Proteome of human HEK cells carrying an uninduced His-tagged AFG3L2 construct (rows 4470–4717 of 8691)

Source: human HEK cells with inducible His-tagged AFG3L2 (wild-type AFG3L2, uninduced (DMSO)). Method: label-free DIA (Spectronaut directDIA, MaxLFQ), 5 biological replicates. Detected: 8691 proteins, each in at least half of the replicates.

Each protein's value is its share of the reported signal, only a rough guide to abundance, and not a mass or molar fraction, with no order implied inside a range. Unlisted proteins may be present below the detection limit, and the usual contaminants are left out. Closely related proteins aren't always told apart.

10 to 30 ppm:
* AAK1, AP2-associated protein kinase 1
* ABRAXAS1, BRCA1-A complex subunit Abraxas 1
* ACTA1, Actin, alpha skeletal muscle
* ADIPOR2, Adiponectin receptor protein 2
* AGFG2, Arf-GAP domain and FG repeat-containing protein 2
* ALAS1, 5-aminolevulinate synthase, non-specific, mitochondrial
* ANGEL2, Protein angel homolog 2
* APBB1, Amyloid beta precursor protein binding family B member 1
* APOOL, MICOS complex subunit MIC27
* ARFGEF3, Brefeldin A-inhibited guanine nucleotide-exchange protein 3
* ARHGAP12, Rho GTPase-activating protein 12
* ARHGAP5, Rho GTPase-activating protein 5
* ARHGAP8, Rho GTPase-activating protein 8
* ARHGEF11, Rho guanine nucleotide exchange factor 11
* ARID4B, AT-rich interactive domain-containing protein 4B
* ASB6, Ankyrin repeat and SOCS box protein 6
* ATF6, Cyclic AMP-dependent transcription factor ATF-6 alpha
* ATF6B, Cyclic AMP-dependent transcription factor ATF-6 beta
* ATG2A, Autophagy-related protein 2 homolog A
* ATL1, Atlastin-1
* BBX, HMG box transcription factor BBX
* BCL2L13, Bcl-2-like protein 13
* BECN1, Beclin-1
* BLTP3A, Bridge-like lipid transfer protein family member 3A
* BRPF3, Bromodomain and PHD finger-containing protein 3
* BTBD2, BTB/POZ domain-containing protein 2
* C7orf25, UPF0415 protein C7orf25
* CABIN1, Calcineurin-binding protein cabin-1
* CACHD1, VWFA and cache domain-containing protein 1
* CADPS2, Calcium-dependent secretion activator 2
* CD276, CD276 antigen
* CEP170B, Centrosomal protein of 170 kDa protein B
* CEP350, Centrosome-associated protein 350
* CEP97, Centrosomal protein of 97 kDa
* CES3, Carboxylesterase 3
* CETN3, Centrin-3
* CHAC2, Glutathione-specific gamma-glutamylcyclotransferase 2
* CHN1, N-chimaerin
* CLP1, Polyribonucleotide 5'-hydroxyl-kinase Clp1
* CLSPN, Claspin
* CMIP, C-Maf-inducing protein
* CNN2, Calponin-2
* CNTN1, Contactin-1
* COMMD3, COMM domain-containing protein 3
* CPT1A, Carnitine O-palmitoyltransferase 1, liver isoform
* CUEDC2, CUE domain-containing protein 2
* CWF19L2, CWF19-like protein 2
* DCTN6, Dynactin subunit 6
* DEPDC1B, DEP domain-containing protein 1B
* DHX35, Probable ATP-dependent RNA helicase DHX35
* DLG3, Disks large homolog 3
* DNAJC13, DnaJ homolog subfamily C member 13
* DNAJC16, DnaJ homolog subfamily C member 16
* DNMBP, Dynamin-binding protein
* DONSON, Protein downstream neighbor of Son
* DROSHA, Ribonuclease 3
* DYNC2I2, Cytoplasmic dynein 2 intermediate chain 2
* DYNC2LI1, Cytoplasmic dynein 2 light intermediate chain 1
* E2F3, Transcription factor E2F3
* EFR3A, Protein EFR3 homolog A
* EPCAM, Epithelial cell adhesion molecule
* ERF, ETS domain-containing transcription factor ERF
* FAM234B, Protein FAM234B
* FBXO4, F-box only protein 4
* FBXO42, F-box only protein 42
* FBXO7, F-box only protein 7
* FPGS, Folylpolyglutamate synthase, mitochondrial
* FRA10AC1, Protein FRA10AC1
* GLT8D1, Glycosyltransferase 8 domain-containing protein 1
* GTPBP2, GTP-binding protein 2
* H6PD, GDH/6PGL endoplasmic bifunctional protein
* HDHD2, Haloacid dehalogenase-like hydrolase domain-containing protein 2
* HSF1, Heat shock factor protein 1
* IBA57, Iron-sulfur cluster assembly factor IBA57, mitochondrial
* IFT25, Intraflagellar transport protein 25 homolog
* IFT57, Intraflagellar transport protein 57 homolog
* IGF1R, Insulin-like growth factor 1 receptor
* IGSF3, Immunoglobulin superfamily member 3
* IMP4, U3 small nucleolar ribonucleoprotein protein IMP4
* INO80C, INO80 complex subunit C
* IQSEC1, IQ motif and SEC7 domain-containing protein 1
* ITPR2, Inositol 1,4,5-trisphosphate-gated calcium channel ITPR2
* IVNS1ABP, Influenza virus NS1A-binding protein
* JCAD, Junctional cadherin 5-associated protein
* KDM2B, Lysine-specific demethylase 2B
* KDM6A, Lysine-specific demethylase 6A
* KHK, Ketohexokinase
* KIAA0930, Uncharacterized protein KIAA0930
* KIF1C, Kinesin-like protein KIF1C
* KIF3B, Kinesin-like protein KIF3B
* KLHDC2, Kelch domain-containing protein 2
* KMT2D, Histone-lysine N-methyltransferase 2D
* LEF1, Lymphoid enhancer-binding factor 1
* LGALSL, Galectin-related protein
* LIMD2, LIM domain-containing protein 2
* LONP2, Lon protease homolog 2, peroxisomal
* LPCAT2, Lysophosphatidylcholine acyltransferase 2
* LPIN2, Phosphatidate phosphatase LPIN2
* LPP, Lipoma-preferred partner
* MACROD1, ADP-ribose glycohydrolase MACROD1
* MAD2L1BP, MAD2L1-binding protein
* MAP3K4, Mitogen-activated protein kinase kinase kinase 4
* MAPK8, Mitogen-activated protein kinase 8
* MBIP, MAP3K12-binding inhibitory protein 1
* MEF2D, Myocyte-specific enhancer factor 2D
* METTL13, eEF1A lysine and N-terminal methyltransferase
* MINDY2, Ubiquitin carboxyl-terminal hydrolase MINDY-2
* MOXD1, DBH-like monooxygenase protein 1
* MSL1, Male-specific lethal 1 homolog
* MTCL2, Microtubule cross-linking factor 2
* MTFR1L, Mitochondrial fission regulator 1-like
* NFATC2IP, NFATC2-interacting protein
* NGLY1, Peptide-N(4)-(N-acetyl-beta-glucosaminyl)asparagine amidase
* NR2F6, Nuclear receptor subfamily 2 group F member 6
* NUCB2, Nucleobindin-2
* NUDT9, ADP-ribose pyrophosphatase, mitochondrial
* ORC1, Origin recognition complex subunit 1
* OSBPL3, Oxysterol-binding protein-related protein 3
* PALS1, Protein PALS1
* PDZD11, PDZ domain-containing protein 11
* PLA2G15, Lysosomal phospholipase A and acyltransferase
* PLCL2, Inactive phospholipase C-like protein 2
* POGK, Pogo transposable element with KRAB domain
* POLB, DNA polymerase beta
* POLD2, DNA polymerase delta subunit 2
* POM121C, Nuclear envelope pore membrane protein POM 121C
* PPP1R14C, Protein phosphatase 1 regulatory subunit 14C
* PPP1R3D, Protein phosphatase 1 regulatory subunit 3D
* PPP6C, Serine/threonine-protein phosphatase 6 catalytic subunit
* PPP6R2, Serine/threonine-protein phosphatase 6 regulatory subunit 2
* PRCC, Proline-rich protein PRCC
* PRDM2, PR domain zinc finger protein 2
* PTOV1, Prostate tumor-overexpressed gene 1 protein
* PTRHD1, Putative peptidyl-tRNA hydrolase PTRHD1
* PXDN, Peroxidasin homolog
* QSOX2, Sulfhydryl oxidase 2
* RAD54L, DNA repair and recombination protein RAD54-like
* RASSF2, Ras association domain-containing protein 2
* RASSF8, Ras association domain-containing protein 8
* RAVER2, Ribonucleoprotein PTB-binding 2
* RBFA, Putative ribosome-binding factor A, mitochondrial
* RNF25, E3 ubiquitin-protein ligase RNF25
* RPS6KA4, Ribosomal protein S6 kinase alpha-4
* RSBN1, Lysine-specific demethylase 9
* RUFY2, RUN and FYVE domain-containing protein 2
* RUSC1, AP-4 complex accessory subunit RUSC1
* SDC4, Syndecan-4
* SEPTIN6, Septin-6
* SGPP1, Sphingosine-1-phosphate phosphatase 1
* SIL1, Nucleotide exchange factor SIL1
* SIPA1, Signal-induced proliferation-associated protein 1
* SLC25A15, Mitochondrial ornithine transporter 1
* SLC7A6OS, Probable RNA polymerase II nuclear localization protein SLC7A6OS
* SNX19, Sorting nexin-19
* SPRYD7, SPRY domain-containing protein 7
* SQLE, Squalene monooxygenase
* SREK1IP1, Protein SREK1IP1
* STBD1, Starch-binding domain-containing protein 1
* SUOX, Sulfite oxidase, mitochondrial
* SUPT3H, Transcription initiation protein SPT3 homolog
* TAPT1, Transmembrane anterior posterior transformation protein 1 homolog
* TASOR2, Protein TASOR 2
* TBPL1, TATA box-binding protein-like 1
* TCEAL3, Transcription elongation factor A protein-like 3
* TOPORS, E3 ubiquitin-protein ligase Topors
* TRADD, Tumor necrosis factor receptor type 1-associated DEATH domain protein
* TRAPPC12, Trafficking protein particle complex subunit 12
* TRIM41, E3 ubiquitin-protein ligase TRIM41
* TTC14, Tetratricopeptide repeat protein 14
* TTC9, Tetratricopeptide repeat protein 9A
* UBE2V2, Ubiquitin-conjugating enzyme E2 variant 2
* UBL7, Ubiquitin-like protein 7
* UHRF2, E3 ubiquitin-protein ligase UHRF2
* USP3, Ubiquitin carboxyl-terminal hydrolase 3
* USP34, Ubiquitin carboxyl-terminal hydrolase 34
* VPS28, Vacuolar protein sorting-associated protein 28 homolog
* VPS37A, Vacuolar protein sorting-associated protein 37A
* WDR81, WD repeat-containing protein 81
* WDR82, WD repeat-containing protein 82
* WDR89, WD repeat-containing protein 89
* ZC3H3, Zinc finger CCCH domain-containing protein 3
* ZMYM3, Zinc finger MYM-type protein 3
* ZNF444, Zinc finger protein 444
* ZNF566, Zinc finger protein 566
* ZNF592, Zinc finger protein 592
* ZNF629, Zinc finger protein 629
* ZNF689, Zinc finger protein 689

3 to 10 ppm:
* AKAP11, A-kinase anchor protein 11
* ANKRD46, Ankyrin repeat domain-containing protein 46
* AP4M1, AP-4 complex subunit mu-1
* BABAM1, BRISC and BRCA1-A complex member 1
* C2orf49, Ashwin
* CBX6, Chromobox protein homolog 6
* DBI, Acyl-CoA-binding protein
* EAF1, ELL-associated factor 1
* EGFR, Epidermal growth factor receptor
* EVI5, Ecotropic viral integration site 5 protein homolog
* FADS1, Acyl-CoA (8-3)-desaturase
* GABARAPL2, Gamma-aminobutyric acid receptor-associated protein-like 2
* GATD1, Glutamine amidotransferase-like class 1 domain-containing protein 1
* GDPGP1, GDP-D-glucose phosphorylase 1
* GNAZ, Guanine nucleotide-binding protein G(z) subunit alpha
* GUCY1B1, Guanylate cyclase soluble subunit beta-1
* HIC2, Hypermethylated in cancer 2 protein
* HID1, Protein HID1
* ILKAP, Integrin-linked kinase-associated serine/threonine phosphatase 2C
* JADE1, Protein Jade-1
* KANK2, KN motif and ankyrin repeat domain-containing protein 2
* KDM4A, Lysine-specific demethylase 4A
* KMT5A, N-lysine methyltransferase KMT5A
* LRCH2, Leucine-rich repeat and calponin homology domain-containing protein 2
* LRFN1, Leucine-rich repeat and fibronectin type III domain-containing protein 1
* MARCHF7, E3 ubiquitin-protein ligase MARCHF7
* MMP15, Matrix metalloproteinase-15
* MRPS14, Small ribosomal subunit protein uS14m
* MYO9A, Unconventional myosin-IXa
* NAF1, H/ACA ribonucleoprotein complex non-core subunit NAF1
* NDUFS8, NADH dehydrogenase [ubiquinone] iron-sulfur protein 8, mitochondrial
* PARP2, Poly [ADP-ribose] polymerase 2
* PGS1, CDP-diacylglycerol--glycerol-3-phosphate 3-phosphatidyltransferase, mitochondrial
* PMS2, Mismatch repair endonuclease PMS2
* PPP1R12B, Protein phosphatase 1 regulatory subunit 12B
* PRUNE2, Protein prune homolog 2
* RAE1, mRNA export factor RAE1
* RPAP2, Putative RNA polymerase II subunit B1 CTD phosphatase RPAP2
* SDSL, Serine dehydratase-like
* SEPHS1, Selenide, water dikinase 1
* SEPTIN3, Neuronal-specific septin-3
* SERINC1, Serine incorporator 1
* SFXN2, Sideroflexin-2
* SYNJ2, Synaptojanin-2
* TAPBP, Tapasin
* TICRR, Treslin
* TKFC, Triokinase/FMN cyclase
* TLCD4, TLC domain-containing protein 4
* TMEM163, Transmembrane protein 163
* TMEM201, Transmembrane protein 201
* TMEM70, Transmembrane protein 70, mitochondrial
* TOB2, Protein Tob2
* TRMT5, tRNA (guanine(37)-N(1))-methyltransferase
* TXNDC16, Thioredoxin domain-containing protein 16
* ULBP1, UL16-binding protein 1
* VIPAS39, Spermatogenesis-defective protein 39 homolog
* VPS8, Vacuolar protein sorting-associated protein 8 homolog
* ZDHHC6, Palmitoyltransferase ZDHHC6
* ZNF217, Zinc finger protein 217
* ZNF644, Zinc finger protein 644
* ZSCAN18, Zinc finger and SCAN domain-containing protein 18